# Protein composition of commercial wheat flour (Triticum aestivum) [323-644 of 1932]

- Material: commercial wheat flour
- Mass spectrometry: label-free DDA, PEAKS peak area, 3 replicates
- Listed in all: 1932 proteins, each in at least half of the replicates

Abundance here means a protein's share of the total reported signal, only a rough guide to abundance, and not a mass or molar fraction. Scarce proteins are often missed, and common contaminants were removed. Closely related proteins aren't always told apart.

Gene	Description	Abundance (ppm)	Found in
CAMPLR22A2D_LOCUS2926	Uncharacterized protein	110	3/3
CFC21_067907	Succinate dehydrogenase [ubiquinone] flavoprotein subunit mitochondrial	110	3/3
CFC21_010645	Large ribosomal subunit protein uL23 N-terminal domain-containing protein	110	3/3
CFC21_082706	T-complex protein 1 subunit eta	110	3/3
CFC21_080209	Uncharacterized protein	110	3/3
CFC21_100687	1 4-alpha-glucan branching enzyme	110	3/3
CFC21_069627	SMP domain-containing protein	110	3/3
LOC123040796	Heat shock 70 kDa protein 14	110	3/3
CAMPLR22A2D_LOCUS5375	S-methyl-5-thioribose kinase	100	3/3
CFC21_039758	Malate dehydrogenase	100	3/3
CFC21_038625	40S ribosomal protein S28	100	3/3
CFC21_068246	H15 domain-containing protein	100	3/3
CFC21_009544	Nucleoside diphosphate kinase	100	3/3
LOC123046228	40S ribosomal protein S17	100	3/3
CFC21_053830	Ribosomal protein	100	3/3
CFC21_014285	C2H2-type domain-containing protein	100	3/3
CFC21_064796	Starch synthase chloroplastic/amyloplastic	100	3/3
CFC21_041750	Vacuolar proton pump subunit B	100	3/3
CFC21_037555	C3H1-type domain-containing protein	100	3/3
CFC21_112706	Bifunctional inhibitor/plant lipid transfer protein/seed storage helical domain-containing protein	99	3/3
CFC21_058947	Small ribosomal subunit protein uS2	99	3/3
CFC21_027097	Protein transport protein Sec24-like	99	3/3
CFC21_042267	Aspartate aminotransferase	99	3/3
CFC21_096843	Knottin scorpion toxin-like domain-containing protein	99	3/3
rps20	Ribosomal protein S20	98	3/3
CFC21_040519	KOW domain-containing protein	98	3/3
CFC21_017292	ATP synthase subunit d mitochondrial	98	3/3
CFC21_082417	Calnexin	97	3/3
CFC21_087073	cellulase	96	3/3
CFC21_068337	RNA helicase	96	3/3
CFC21_099360	T-complex protein 1 subunit delta	96	3/3
pinBv2	Puroindoline b-like protein 2v2	96	3/3
CFC21_085411	T-complex protein 1 subunit zeta	96	3/3
LOC123085627	LL-diaminopimelate aminotransferase	95	3/3
CFC21_013850	Aspartic proteinase	95	3/3
CAMPLR22A2D_LOCUS4422	Uncharacterized protein	94	3/3
LOC123189008	60S ribosomal protein L35	94	3/3
CFC21_051863	L-ascorbate peroxidase	94	3/3
LOC123054635	argininosuccinate synthase	94	3/3
CFC21_097367	Oleosin	94	3/3
CAMPLR22A2D_LOCUS2829	2-oxoglutarate dehydrogenase mitochondrial	93	3/3
CFC21_098279	Enoyl reductase (ER) domain-containing protein	93	3/3
CFC21_033290	Pectinesterase inhibitor domain-containing protein	93	3/3
CFC21_042134	Proteasome subunit alpha type	92	3/3
CFC21_018328	FAS1 domain-containing protein	90	3/3
CFC21_087119	Proteasome subunit alpha type	90	3/3
CFC21_080874	Prohibitin	90	3/3
LOC543264	Polyadenylate-binding protein	89	3/3
LOC123147857	Reticulon-like protein	89	3/3
CFC21_051143	Uncharacterized protein	89	3/3
CFC21_063923	Thaumatin-like protein	88	3/3
LOC123044889	2-oxoadipate dioxygenase/decarboxylase	88	3/3
LOC123128045	Peptidase M20 dimerisation domain-containing protein	88	3/3
A0A3B5Y536	Phytocyanin domain-containing protein	87	3/3
CFC21_107034	transketolase	87	3/3
CFC21_102154	Aldehyde dehydrogenase domain-containing protein	86	3/3
CFC21_068869	Aconitate hydratase	86	3/3
LOC123065360	Large ribosomal subunit protein eL28	86	3/3
CFC21_039668	inorganic diphosphatase	85	3/3
CFC21_099789	Tubulin beta chain	85	3/3
CFC21_022009	Cysteine proteinase inhibitor	85	3/3
CFC21_058031	VOC domain-containing protein	85	3/3
CFC21_097430	Caffeoyl-CoA O-methyltransferase	85	3/3
CFC21_104751	Bifunctional inhibitor/plant lipid transfer protein/seed storage helical domain-containing protein	84	3/3
CFC21_097622	Uncharacterized protein	83	3/3
ltp7.1c	Type 2 non specific lipid transfer protein	83	3/3
CFC21_017135	Enoyl reductase (ER) domain-containing protein	83	3/3
LOC100682521	Histidine kinase/HSP90-like ATPase domain-containing protein	83	3/3
A0A3B5YSY9	Carboxypeptidase	83	3/3
CFC21_098323	Seed maturation protein	82	3/3
CFC21_051585	Coatomer subunit gamma	81	3/3
CFC21_068044	Glutathione S-transferase	81	3/3
CFC21_071286	Glucose-1-phosphate adenylyltransferase	81	3/3
LOC123190330	glutathione transferase	81	3/3
UES	Bowman-Birk serine protease inhibitors family domain-containing protein	80	3/3
LOC123085077	Purple acid phosphatase	80	3/3
CFC21_073837	40S ribosomal protein S12	80	3/3
CFC21_020370	DUF3700 domain-containing protein	80	3/3
LOC100037540	Carboxypeptidase	79	3/3
CFC21_035479	NADP-dependent oxidoreductase domain-containing protein	79	3/3
CFC21_066174	Uncharacterized protein	79	3/3
CFC21_108261	SHSP domain-containing protein	79	3/3
CFC21_067048	Proteasome subunit alpha type	78	3/3
CFC21_071852	formate--tetrahydrofolate ligase	78	3/3
CFC21_108038	Aldose 1-epimerase	78	3/3
CAMPLR22A2D_LOCUS3278	Prohibitin	78	3/3
LOC123063082	protein-synthesizing GTPase	77	3/3
CFC21_009219	Uncharacterized protein	76	3/3
CFC21_041695	Purple acid phosphatase	76	3/3
CFC21_073373	Serine/threonine-protein phosphatase	76	3/3
CFC21_022971	isopentenyl-diphosphate Delta-isomerase	74	3/3
CFC21_107719	Pullulanase	74	3/3
A0A3B5Y2W1	Uncharacterized protein	74	3/3
A0A3B5Y6R3	Uncharacterized protein	73	3/3
CFC21_007057	Importin N-terminal domain-containing protein	73	3/3
CFC21_019927	Calreticulin	73	3/3
CFC21_051794	UDP-glucuronate decarboxylase	73	3/3
CFC21_012372	Uncharacterized protein	72	3/3
A0A3B5Z0A0	Uncharacterized protein	72	3/3
CFC21_038561	Cytochrome b5 heme-binding domain-containing protein	71	3/3
CFC21_072418	Proteasome subunit beta	71	3/3
A0A3B5ZM30	Omega gliadin	71	3/3
CFC21_069861	60S ribosomal protein L36	71	3/3
CFC21_094045	SHSP domain-containing protein	70	3/3
CFC21_056931	Proteasome subunit beta	70	3/3
CFC21_017499	Uncharacterized protein	70	3/3
CFC21_030460	Amine oxidase	70	3/3
LOC123071217	Nucleoplasmin-like domain-containing protein	70	3/3
CFC21_106476	Pectate lyase superfamily protein domain-containing protein	69	3/3
CFC21_066417	Uncharacterized protein	69	3/3
CFC21_111868	Glycosyl hydrolase family 13 catalytic domain-containing protein	69	3/3
Pho1	Alpha-1 4 glucan phosphorylase	69	3/3
CFC21_049564	Knottin scorpion toxin-like domain-containing protein	69	3/3
CFC21_068063	Uncharacterized protein	68	3/3
CFC21_097893	RRM domain-containing protein	68	3/3
CFC21_090270	Aconitate hydratase	68	3/3
CFC21_034401	SHSP domain-containing protein	68	3/3
RPL3-A3	Ribosomal protein L3-A3	67	3/3
CFC21_097837	dihydroxy-acid dehydratase	67	3/3
CFC21_034603	Uncharacterized protein	67	3/3
CFC21_023861	1 4-alpha-glucan branching enzyme	66	3/3
LOC123112174	Aminotransferase class I/classII domain-containing protein	66	3/3
CFC21_035813	Ribosomal eL28/Mak16 domain-containing protein	66	3/3
CFC21_063209	Serpin domain-containing protein	65	3/3
CFC21_074451	rRNA N-glycosylase	65	3/3
CFC21_079984	40S ribosomal protein S18	65	3/3
TaAQsd1	alanine transaminase	64	3/3
P30569	EC protein I/II	64	3/3
CFC21_036773	Serpin domain-containing protein	64	3/3
CFC21_026719	3-isopropylmalate dehydrogenase	64	3/3
CFC21_009248	Glucose-1-phosphate adenylyltransferase	63	3/3
CFC21_065019	Actin	63	3/3
CFC21_017136	Uncharacterized protein	63	3/3
CFC21_052098	Uncharacterized protein	62	3/3
GA3ox-B3	GA3ox-B3 protein	62	3/3
CFC21_065947	Eukaryotic translation initiation factor 3 subunit C	62	3/3
CFC21_084629	UspA domain-containing protein	62	3/3
CAMPLR22A2D_LOCUS2138	Uncharacterized protein	62	3/3
Taxi-IV	Xylanase inhibitor TAXI-IV	61	3/3
CFC21_034004	Small ubiquitin-related modifier	61	3/3
CFC21_052545	W2 domain-containing protein	60	3/3
FBA19	L-threonate dehydrogenase	60	3/3
CFC21_089301	peptidylprolyl isomerase	59	3/3
CFC21_064686	Nucleoside diphosphate kinase	59	3/3
LOC123051635	Branched-chain-amino-acid aminotransferase	59	3/3
CFC21_066532	peptidylprolyl isomerase	59	3/3
CFC21_083872	Aquaporin	59	3/3
CFC21_068446	Mitochondrial Rho GTPase	58	3/3
CFC21_099240	Dolichyl-diphosphooligosaccharide--protein glycosyltransferase 48 kDa subunit	58	3/3
LOC123187500	Glucose-6-phosphate isomerase	58	3/3
CFC21_109267	Co-chaperone protein p23	58	3/3
TaMDC1	Cysteine proteinase inhibitor	58	3/3
CAMPLR22A2D_LOCUS1579	Small ribosomal subunit protein uS2	58	3/3
CFC21_066359	Eukaryotic translation initiation factor 3 subunit E	57	3/3
SOD3.2	Superoxide dismutase	57	3/3
LOC123087101	Glutamine synthetase	57	3/3
A0A3B6PJY5	RNA helicase	57	3/3
CAMPLR22A2D_LOCUS2032	Uncharacterized protein	56	3/3
LOC123132023	Eukaryotic translation initiation factor 3 subunit F	56	3/3
CFC21_097162	Fasciclin-like protein FLA31	56	3/3
CFC21_082592	protein-serine/threonine phosphatase	56	3/3
CFC21_075178	Pectinesterase inhibitor domain-containing protein	56	3/3
CFC21_085027	Aspartate aminotransferase	56	3/3
CFC21_056368	4-hydroxy-7-methoxy-3-oxo-3,4-dihydro-2H-1,4-benzoxazin-2-yl glucosidebeta-D-glucosidase	55	3/3
CFC21_034231	Dienelactone hydrolase domain-containing protein	55	3/3
LOC123079223	phosphoenolpyruvate carboxylase	55	3/3
NRX1-2DL	protein-disulfide reductase	54	3/3
CFC21_107997	sucrose synthase	54	3/3
CFC21_035450	Uncharacterized protein	54	3/3
CFC21_057296	Clathrin heavy chain	54	3/3
CFC21_041099	Uncharacterized protein	54	3/3
A0A3B5Y1S1	Uncharacterized protein	53	3/3
CFC21_097817	Ribosomal protein	53	3/3
LOC123098555	Uncharacterized protein	53	3/3
CFC21_035334	3'-5' exonuclease domain-containing protein	53	3/3
CFC21_047432	Protein SGT1 homolog	53	3/3
CFC21_068555	rRNA N-glycosylase	53	2/3
CFC21_053545	Proteasome subunit beta	52	3/3
CFC21_063888	phosphopyruvate hydratase	52	3/3
CFC21_101604	3-oxoacyl-[acyl-carrier-protein] synthase	52	3/3
LOC123182510	Carboxypeptidase	51	3/3
CFC21_037731	Knottin scorpion toxin-like domain-containing protein	51	3/3
CFC21_015448	Large ribosomal subunit protein uL15/eL18 domain-containing protein	50	3/3
CFC21_063328	Glycosyltransferase 61 catalytic domain-containing protein	50	3/3
CFC21_008053	NAD(P)H dehydrogenase (quinone)	50	3/3
CFC21_096733	FAD/NAD(P)-binding domain-containing protein	50	3/3
CFC21_015905	GOLD domain-containing protein	50	3/3
CFC21_020123	Importin N-terminal domain-containing protein	50	3/3
CFC21_085059	protein-serine/threonine phosphatase	50	3/3
LOC100415839	Heat shock 70 kDa protein mitochondrial	50	3/3
CFC21_059781	Clp R domain-containing protein	50	3/3
CFC21_018664	26S proteasome non-ATPase regulatory subunit 1 homolog	49	3/3
LOC100682509	Protein disulfide-isomerase	49	3/3
CFC21_059933	AP-2 complex subunit alpha	48	2/3
CFC21_107399	Ubiquitin-like modifier-activating enzyme 5	48	3/3
LOC123048197	Uncharacterized protein	48	3/3
A0A3B6KMA3	Late embryogenesis abundant protein LEA-2 subgroup domain-containing protein	48	3/3
CAMPLR22A2D_LOCUS3112	NADH:flavin oxidoreductase/NADH oxidase N-terminal domain-containing protein	48	3/3
CFC21_087171	Calnexin	47	3/3
Xip-III	Xylanase inhibitor XIP-III	47	3/3
LOC123098263	Mitochondrial processing peptidase beta subunit	47	3/3
LOC123084736	CN hydrolase domain-containing protein	47	3/3
CFC21_078725	Probable 6-phosphogluconolactonase	47	3/3
CFC21_032073	MPN domain-containing protein	47	3/3
CFC21_013025	Thioredoxin	47	3/3
CFC21_051089	SMP domain-containing protein	47	3/3
CFC21_032006	Carboxypeptidase	47	3/3
CFC21_052167	fumarate hydratase	47	3/3
LOC123044021	ATP synthase subunit gamma mitochondrial	47	3/3
CFC21_007531	Inhibitor I9 domain-containing protein	46	3/3
P40621	HMG1/2-like protein	46	3/3
CFC21_043473	60S ribosomal protein L38	46	3/3
CFC21_048447	Tubulin beta chain	46	3/3
EIF6	Eukaryotic translation initiation factor 6	46	3/3
CFC21_095993	Nucleosome assembly protein	46	3/3
LOC123082299	Bifunctional inhibitor/plant lipid transfer protein/seed storage helical domain-containing protein	46	3/3
CFC21_050940	alanine--glyoxylate transaminase	46	3/3
CAMPLR22A2D_LOCUS1484	4-alpha-glucanotransferase	46	3/3
CAMPLR22A2D_LOCUS1134	Cysteine proteinase inhibitor	46	3/3
CFC21_046565	DJ-1/PfpI domain-containing protein	46	3/3
CFC21_037062	Actin	45	3/3
CFC21_087266	NAC domain-containing protein	45	3/3
CFC21_027553	GH18 domain-containing protein	45	3/3
CFC21_015926	30S ribosomal protein S4 chloroplastic	45	3/3
CFC21_020295	Knottin scorpion toxin-like domain-containing protein	45	3/3
CFC21_053807	monodehydroascorbate reductase (NADH)	45	3/3
CFC21_050069	Pyrroline-5-carboxylate reductase	45	3/3
CFC21_052201	Sucrose synthase	44	3/3
CFC21_034472	valine--tRNA ligase	44	3/3
LOC123060546	Phospholipase D	44	3/3
CFC21_072354	60S ribosomal protein L32	44	3/3
CFC21_064204	Knottin scorpion toxin-like domain-containing protein	44	3/3
CFC21_018219	Legumain prodomain domain-containing protein	44	3/3
CFC21_009918	Chymotrypsin inhibitor-2	43	3/3
CFC21_083856	Aconitase A/isopropylmalate dehydratase small subunit swivel domain-containing protein	43	3/3
CFC21_048407	Bifunctional inhibitor/plant lipid transfer protein/seed storage helical domain-containing protein	43	3/3
A0A3B6NXQ9	NADP-dependent oxidoreductase domain-containing protein	43	3/3
CFC21_058425	methionine--tRNA ligase	42	3/3
CFC21_040828	Single-stranded DNA binding protein Ssb-like OB fold domain-containing protein	42	3/3
CFC21_081284	Uncharacterized protein	42	3/3
CFC21_084962	Cytochrome b5 heme-binding domain-containing protein	42	3/3
CFC21_062367	Purple acid phosphatase	42	3/3
CFC21_069977	Knottin scorpion toxin-like domain-containing protein	42	3/3
CFC21_110762	Uncharacterized protein	42	3/3
CFC21_037091	RRM domain-containing protein	42	3/3
CFC21_034059	Translocon-associated protein subunit beta	42	3/3
CFC21_013453	Uncharacterized protein	42	3/3
HOP	Hsp70-Hsp90 organizing protein	41	3/3
CAMPLR22A2D_LOCUS2419	Uncharacterized protein	41	3/3
CFC21_035337	CXXC motif containing zinc binding protein	41	3/3
LOC123147320	MSP domain-containing protein	41	3/3
CFC21_083951	HMG box domain-containing protein	41	3/3
CAMPLR22A2D_LOCUS2932	Uncharacterized protein	41	3/3
LOC123102520	Importin N-terminal domain-containing protein	41	3/3
CAMPLR22A2D_LOCUS1640	Uncharacterized protein	41	3/3
LOC123046712	Prefoldin subunit 5	40	3/3
CFC21_069668	5-methyltetrahydropteroyltriglutamate--homocysteine S-methyltransferase	40	3/3
CFC21_065843	Aspartyl aminopeptidase	40	3/3
CFC21_093043	Ubiquitin carboxyl-terminal hydrolase	40	3/3
CFC21_008235	Ras-related protein Rab7	40	3/3
CFC21_104762	Bifunctional inhibitor/plant lipid transfer protein/seed storage helical domain-containing protein	40	3/3
CFC21_091225	GMP synthase [glutamine-hydrolyzing]	40	3/3
CFC21_090638	oligopeptidase A	40	3/3
LOC123128880	Enoyl reductase (ER) domain-containing protein	40	3/3
CFC21_106404	Sucrose:sucrose 1-fructosyltransferase	40	3/3
CFC21_084286	Acetolactate synthase	40	3/3
CFC21_036299	glutathione transferase	40	3/3
CFC21_062683	Cupin type-1 domain-containing protein	39	3/3
CFC21_055033	PCI domain-containing protein	39	3/3
CFC21_035140	Uncharacterized protein	39	3/3
LOC123151590	Uncharacterized protein	39	3/3
CFC21_105563	Purple acid phosphatase	39	3/3
CFC21_083418	Isopropylmalate dehydrogenase-like domain-containing protein	39	3/3
A0A3B5XUE9	Knottin scorpion toxin-like domain-containing protein	39	3/3
CFC21_067742	Phytocyanin domain-containing protein	39	3/3
A0A3B6EM97	WPP domain-containing protein	39	3/3
CFC21_005907	UspA domain-containing protein	39	3/3
CFC21_078877	Knottin scorpion toxin-like domain-containing protein	38	3/3
CAMPLR22A2D_LOCUS2370	ATP synthase F1 complex delta/epsilon subunit N-terminal domain-containing protein	38	3/3
CFC21_059992	C2 domain-containing protein	38	3/3
CFC21_058254	26S proteasome regulatory subunit RPN10	38	3/3
LOC123086285	Alanine--tRNA ligase	38	3/3
CFC21_060041	Formate dehydrogenase mitochondrial	38	3/3
CFC21_091260	Uncharacterized protein	38	3/3
LOC123038636	asparagine--tRNA ligase	38	3/3
LOC123103695	H15 domain-containing protein	37	3/3
CFC21_047037	Uncharacterized protein	37	3/3
CFC21_054210	Uncharacterized protein	37	3/3
LOC123128958	S-(hydroxymethyl)glutathione dehydrogenase	37	3/3
CFC21_051778	Heat shock cognate 70 kDa protein	36	3/3
CFC21_034842	Importin N-terminal domain-containing protein	36	3/3
CFC21_051460	Heat shock protein 70	36	3/3
LOC606368	Delta-1-pyrroline-5-carboxylate synthase	36	3/3
LOC543476	Uncharacterized protein	36	3/3
CFC21_060314	Lipoxygenase	36	3/3
CFC21_033470	Glutamate decarboxylase	36	3/3
CFC21_096908	CS domain-containing protein	36	3/3
LOC123188847	Ribosomal protein L13a	36	3/3
CAMPLR22A2D_LOCUS4912	Serine hydroxymethyltransferase	36	3/3
CAMPLR22A2D_LOCUS1889	Uncharacterized protein	36	3/3
CFC21_036329	Aspartate aminotransferase	36	3/3
CFC21_066139	Oil body-associated protein 1A	36	3/3
CFC21_058065	Bacterial surface antigen (D15) domain-containing protein	35	3/3
CFC21_052473	Eukaryotic translation initiation factor 3 subunit I	35	3/3
CFC21_008971	J domain-containing protein	35	3/3
CFC21_057421	Coatomer subunit alpha	35	3/3
CFC21_014154	Hyaluronan/mRNA-binding protein domain-containing protein	35	3/3
LOC123078745	Ribokinase	35	3/3
CFC21_083208	Coatomer subunit beta'	35	3/3
CFC21_067483	Dehydrin	35	3/3
CFC21_016152	Aldose 1-epimerase	34	3/3
A0A3B5ZRK2	lactoylglutathione lyase	34	3/3
CFC21_007895	Bifunctional inhibitor/plant lipid transfer protein/seed storage helical domain-containing protein	34	3/3
CFC21_038018	Peptidase A1 domain-containing protein	34	3/3
CFC21_089636	Ribosomal protein L35A	34	3/3
CFC21_048710	Osmotin-like protein	34	3/3
CFC21_103936	AAA+ ATPase domain-containing protein	34	3/3
LOC123079048	Malic enzyme	34	3/3
TRAES_3BF026500160CFD_c1	VIP1 protein	34	3/3
CFC21_041054	26s proteasome non-ATPase regulatory subunit	34	3/3
CFC21_078768	Late embryogenesis abundant protein LEA-2 subgroup domain-containing protein	34	3/3
CFC21_089807	Transmembrane 9 superfamily member	33	3/3